## LOC100155249 (IF rod domain-containing protein) in Sus scrofa [A0A287BQI8]

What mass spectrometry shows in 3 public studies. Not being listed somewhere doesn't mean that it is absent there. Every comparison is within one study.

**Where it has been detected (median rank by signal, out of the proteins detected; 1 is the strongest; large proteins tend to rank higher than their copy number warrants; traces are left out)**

cecum	#89 of 3500 (1 study)
proximal colon	#99 of 3500 (1 study)
stomach pylorus	#120 of 3000 (1 study)
ileum	#170 of 3300 (1 study)
duodenum	#200 of 3500 (1 study)
jejunum	#210 of 3500 (1 study)
distal colon	#210 of 3200 (1 study)
stomach fundus	#200 of 2400 (1 study)
ileal contents	#180 of 270 (1 study)

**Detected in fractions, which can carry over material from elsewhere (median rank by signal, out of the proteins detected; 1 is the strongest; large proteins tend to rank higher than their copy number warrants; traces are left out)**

kidney, cytosol	#320 of 1600 (1 study)